# SM 18:2;O2/18:3

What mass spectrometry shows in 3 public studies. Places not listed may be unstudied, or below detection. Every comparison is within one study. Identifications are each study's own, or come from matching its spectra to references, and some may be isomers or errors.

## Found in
  dedifferentiated liposarcoma cells (Homo sapiens) — 1 study
  bone (Homo sapiens) — 1 study
  MIA PaCa-2 cells (Homo sapiens) — 1 study